**ttr-36 – TransThyretin-Related family domain, Caenorhabditis elegans [Q45EK1]**

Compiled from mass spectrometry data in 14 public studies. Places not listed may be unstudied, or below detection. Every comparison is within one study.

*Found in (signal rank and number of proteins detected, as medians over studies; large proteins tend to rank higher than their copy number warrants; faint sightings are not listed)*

* adult worm  rank 450 of 1900 (1 study)
* whole body  rank 1400 of 4900 (4 studies, 740 to 2300)
* whole organism  rank 1400 of 4500 (3 studies, 1200 to 2100)
* whole animal  rank 1600 of 4300 (3 studies, 850 to 3200)
* dauer larva  rank 1500 of 3100 (1 study)
* larva  rank 1800 of 3300 (1 study)

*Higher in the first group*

* adult day 10 vs adult day 1 — single whole adult Caenorhabditis elegans worms — 7-fold (n=10)
* adult day 5 vs adult day 1 — single whole adult Caenorhabditis elegans worms — 5.6-fold (n=11)
* UV-B (60 mJ/cm2, 6 h) vs mock treatment — whole L1 larvae of Caenorhabditis elegans lin-52(n771) mutants — 1.5-fold (n=5)
* day 5 vs day 1 of adulthood, wild type — whole adult C. elegans worms — 1.9-fold (n=4)
* day 15 vs day 1 of adulthood, wild type — whole adult C. elegans worms — 2.3-fold (n=4)
* daf-2(e1370) vs wild type, both at day 15 of adulthood — whole adult C. elegans worms — 1.5-fold (n=4)
* adult day 12 vs adult day 2, both control RNAi — whole adult Caenorhabditis elegans worms fed E. coli HT115 — 2.4-fold (n=5)

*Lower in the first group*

* mobility class C vs mobility class A — single whole aged Caenorhabditis elegans worms — 6.2-fold (n=10)
* mobility class C vs mobility class B — single whole aged Caenorhabditis elegans worms — 7.1-fold (n=10)
* ncl-1 RNAi vs control RNAi at adult day 12 — whole adult Caenorhabditis elegans worms fed E. coli HT115 — 1.6-fold (n=5)

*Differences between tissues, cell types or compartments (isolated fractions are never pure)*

* gonad vs intestine, single-worm tissue — Caenorhabditis elegans — 3.1-fold lower (n=6)
* gonad vs intestine, tissue pooled from five worms — Caenorhabditis elegans — 2.6-fold lower (n=4)